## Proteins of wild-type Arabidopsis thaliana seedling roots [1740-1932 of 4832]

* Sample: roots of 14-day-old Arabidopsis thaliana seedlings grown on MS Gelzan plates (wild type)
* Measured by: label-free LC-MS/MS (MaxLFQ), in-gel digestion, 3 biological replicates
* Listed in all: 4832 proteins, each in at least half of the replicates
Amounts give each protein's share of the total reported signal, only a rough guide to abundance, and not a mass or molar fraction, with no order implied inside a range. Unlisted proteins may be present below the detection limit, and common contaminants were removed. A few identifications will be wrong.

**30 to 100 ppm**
* 4CLL5, Peroxisomal OPC-8:0-CoA ligase 1
* ABCC1, ABC transporter C family member 1
* ACA1, Calcium-transporting ATPase 1
* ADH1, Alcohol dehydrogenase class-P
* AKHSDH2, Bifunctional aspartokinase/homoserine dehydrogenase 2, chloroplastic
* ALIS3, ALA-interacting subunit 3
* AP2M, AP-2 complex subunit mu
* APK1, Adenylyl-sulfate kinase 1, chloroplastic
* APY3, Probable apyrase 3
* ARID5, AT-rich interactive domain-containing protein 5
* ASN3, Asparagine synthetase [glutamine-hydrolyzing] 3
* At1g05350, Ubiquitin-like modifier-activating enzyme 5
* At1g06840, Probable LRR receptor-like serine/threonine-protein kinase At1g06840
* At1g08160, Uncharacterized protein At1g08160
* At1g10580, Pre-mRNA-processing factor 17
* At1g13730, At1g13730
* At1g14620, Large ribosomal subunit protein mL46
* At1g17620, (thale cress) hypothetical protein
* At1g20970, Calponin-like domain protein
* At1g28350, Tyrosine--tRNA ligase 2, cytoplasmic
* At1g31850, Probable methyltransferase PMT20
* At1g53760, (thale cress) hypothetical protein
* At1g65020, At1g65020
* At1g66530, Arginine--tRNA ligase, cytoplasmic
* At1g73230, Nascent polypeptide-associated complex subunit beta
* At1g75680, Endoglucanase 10
* At1g77550, At1g77550
* At2g25970, K Homology domain-containing protein
* At2g27730, Uncharacterized protein At2g27730, mitochondrial
* At2g33630, 3-beta hydroxysteroid dehydrogenase/isomerase domain-containing protein
* At2g35040, MGS-like domain-containing protein
* At2g37230, Large ribosomal subunit protein mL102 (rPPR5)
* At2g37500, Arginine biosynthesis bifunctional protein ArgJ, chloroplastic
* At2g37690, phosphoribosylaminoimidazole carboxylase
* At3g19340, Aminopeptidase (DUF3754)
* At3g25150, AT3g25150/MJL12_9
* At3g47590, Alpha/beta-Hydrolases superfamily protein
* At3g62580, Late embryogenesis abundant protein (LEA) family protein
* At4g00560, NAD(P)-binding Rossmann-fold superfamily protein
* At4g06744, Uncharacterized protein At4g06744
* At4g13180, Uncharacterized protein
* At4g22285, Ubiquitin C-terminal hydrolases superfamily protein
* At4g23590, Probable aminotransferase TAT4
* At4g23620, Ribosomal protein L25/Gln-tRNA synthetase, anti-codon-binding domain-containing protein
* At4g26870, Aspartate--tRNA ligase 1, cytoplasmic
* At4g29490, Xaa-Pro dipeptidase
* At4g32130, ER membrane protein complex subunit 7 homolog
* At5g07340, Calnexin homolog 2
* At5g09390, OCRE domain-containing protein
* At5g10830, (thale cress) hypothetical protein
* At5g10920, Argininosuccinate lyase, chloroplastic
* At5g12410, THUMP domain-containing protein
* At5g12940, Leucine-rich repeat-containing N-terminal plant-type domain-containing protein
* At5g14170, SWI/SNF complex component SNF12 homolog
* At5g15910, NAD(P)-binding Rossmann-fold superfamily protein
* At5g20970, HSP20-like chaperones superfamily protein
* At5g23250, Succinate--CoA ligase [ADP-forming] subunit alpha-2, mitochondrial
* At5g44320, Eukaryotic translation initiation factor 3 subunit D
* At5g61820, Stress up-regulated Nod 19 protein
* At5g66530, glucose-6-phosphate 1-epimerase
* AVPL1, Pyrophosphate-energized membrane proton pump 2
* B''BETA, Serine/threonine protein phosphatase 2A regulatory subunit B''beta
* BAHD1, BAHD acyltransferase At5g47980
* BCA1, Beta carbonic anhydrase 1, chloroplastic
* BCAT5, Branched-chain-amino-acid aminotransferase 5, chloroplastic
* BGAL4, Beta-galactosidase 4
* BGLU44, Beta-glucosidase 44
* BSL2, Serine/threonine-protein phosphatase BSL2
* CBSCBSPB3, CBS domain-containing protein CBSCBSPB3
* CHR11, ISWI chromatin-remodeling complex ATPase CHR11
* CSN3, COP9 signalosome complex subunit 3
* CSN6A, COP9 signalosome complex subunit 6a
* CSP2, Cold shock protein 2
* CXE2, Probable carboxylesterase 2
* CYP19-4, Peptidyl-prolyl cis-trans isomerase CYP19-4
* CYP71A19, Cytochrome P450 71A19
* CYP71B23, Cytochrome P450 71B23
* CYP79F2, Hexahomomethionine N-hydroxylase
* DDB1A, DNA damage-binding protein 1a
* DEGP7, Protease Do-like 7
* DHS2, Phospho-2-dehydro-3-deoxyheptonate aldolase 2, chloroplastic
* DIR1, Dirigent protein 1
* DRMH1, Dormancy-associated protein homolog 1
* EIF2A, Eukaryotic translation initiation factor 2 subunit alpha
* ERD10, Dehydrin ERD10
* FLS1, Flavonol synthase/flavanone 3-hydroxylase
* FOLD4, Bifunctional protein FolD 4, chloroplastic
* FPS2, Farnesyl pyrophosphate synthase 2
* FREE1, Protein FREE1
* GAE6, UDP-glucuronate 4-epimerase 6
* GAL1, Galactokinase
* GAMMA-ADR, AP-1 complex subunit gamma-1
* GDPD5, Glycerophosphodiester phosphodiesterase GDPD5
* GMII, Alpha-mannosidase 2
* GULLO3, L-gulonolactone oxidase 3
* HERK1, Receptor-like protein kinase HERK 1
* HIPL2, HIPL2 protein
* HTD1, Protein HEAT STRESS TOLERANT DWD 1
* KTI1, Kunitz trypsin inhibitor 1
* LAMP1, Probable glutamate carboxypeptidase LAMP1
* LCD, L-cysteine desulfhydrase
* LIGB, Extradiol ring-cleavage dioxygenase
* LKR/SDH, Alpha-aminoadipic semialdehyde synthase
* LSM4, Sm-like protein LSM4
* MEFG2, Elongation factor G-2, mitochondrial
* MORF1, Multiple organellar RNA editing factor 1, mitochondrial
* MRSA2, Peptide methionine sulfoxide reductase A2
* MSI1, Histone-binding protein MSI1
* NADKC, Calmodulin calcium-dependent NAD kinase
* NAP1;3, Nucleosome assembly protein 1;3
* NIA1, Nitrate reductase [NADH] 1
* NIA2, Nitrate reductase [NADH] 2
* NIC1, Nicotinamidase 1
* NOT10
* NRPB2, DNA-directed RNA polymerase II subunit 2
* NRPB3, DNA-directed RNA polymerases II, IV and V subunit 3
* NUP107, Nuclear pore complex protein NUP107
* OEP24B, Outer envelope pore protein 24B, chloroplastic
* OMR1, Threonine dehydratase biosynthetic, chloroplastic
* OPR2, 12-oxophytodienoate reductase 2
* OPR3, 12-oxophytodienoate reductase 3
* P58IPK, DnaJ protein P58IPK homolog
* PA200, Proteasome activator subunit 4
* PAA2, Proteasome subunit alpha type-6-B
* PAD2, Proteasome subunit alpha type-7-B
* PAP12, Fe(3+)-Zn(2+) purple acid phosphatase 12
* PAS1, Peptidyl-prolyl cis-trans isomerase PASTICCINO1
* PBE1, Proteasome subunit beta type-5-A
* PBP2, PYK10-binding protein 2
* PDC3, Pyruvate decarboxylase 3
* PDIL1-6, Protein disulfide isomerase-like 1-6
* PDIL2-2, Protein disulfide-isomerase like 2-2
* PER37, Peroxidase 37
* PER49, Peroxidase 49
* PIRL9, Plant intracellular Ras-group-related LRR protein 9
* PKL, CHD3-type chromatin-remodeling factor PICKLE
* PLDGAMMA1, Phospholipase D gamma 1
* PME32, Probable pectinesterase/pectinesterase inhibitor 32
* PPI1, Proton pump-interactor 1
* PPR336, Small ribosomal subunit protein mS86 (rPPR1)
* PRMT13, Probable histone-arginine methyltransferase 1.3
* PRP19A, Pre-mRNA-processing factor 19 homolog 1
* PRP3, Proline-rich protein 3
* PRS3, Ribose-phosphate pyrophosphokinase 3, chloroplastic
* PRXIIF, Peroxiredoxin-2F, mitochondrial
* PTP1, Protein-tyrosine-phosphatase PTP1
* PUB1, Probable ubiquitin conjugation factor E4
* PVA11, Vesicle-associated protein 1-1
* RABA4B, Ras-related protein RABA4b
* RABF2B, Ras-related protein RABF2b
* RANGAP2, RAN GTPase-activating protein 2
* RAPTOR1, Regulatory-associated protein of TOR 1
* RBSK, Ribokinase
* RER1A, Protein RER1A
* RGTB1, Geranylgeranyl transferase type-2 subunit beta 1
* RIN1, RuvB-like protein 1
* RPN1B, 26S proteasome non-ATPase regulatory subunit 2 homolog B
* RPS7, Small ribosomal subunit protein uS7m
* RPS9M, Small ribosomal subunit protein uS9m
* SAC7, Phosphoinositide phosphatase SAC7
* SEC13A, Protein transport protein SEC13 homolog A
* SEC23D, Protein transport protein SEC23 D
* SEC6, Exocyst complex component SEC6
* SECA1, Protein translocase subunit SECA1, chloroplastic
* SEOB, Protein SIEVE ELEMENT OCCLUSION B
* SFR2, Galactolipid galactosyltransferase SFR2, chloroplastic
* SGT1B, Protein SGT1 homolog B
* sks4, SKU5 similar 4
* SLY1, SEC1 family transport protein SLY1
* SMC3, Structural maintenance of chromosomes protein 3
* SPPA, Serine protease SPPA, chloroplastic
* STP1, Sugar transport protein 1
* STT3B, Dolichyl-diphosphooligosaccharide--protein glycosyltransferase subunit STT3B
* SYP22, Syntaxin-22
* THA2, Probable low-specificity L-threonine aldolase 2
* TIC214, Protein TIC 214
* TOC34, Translocase of chloroplast 34, chloroplastic
* TPLATE, Protein TPLATE
* TUBG2, Tubulin gamma-2 chain
* UGT71C1, Flavonol 3-O-glucosyltransferase UGT71C1
* UGT73B2, UDP-glucosyl transferase 73B2
* UGT74C1, UDP-glycosyltransferase 74C1
* UGT85A2, UDP-glycosyltransferase 85A2
* UPL3, E3 ubiquitin-protein ligase UPL3
* UXT3, UDP-xylose transporter 3
* VPS11, Vacuolar protein-sorting-associated protein 11 homolog
* VRN1, B3 domain-containing transcription factor VRN1
* VSR1, Vacuolar-sorting receptor 1
* VTL5, Vacuolar iron transporter homolog 2.1
* WDR12, Ribosome biogenesis protein WDR12 homolog
* XI-B, Myosin-8
* XI-K, Myosin-17
* XTH31, Xyloglucan endotransglucosylase/hydrolase protein 31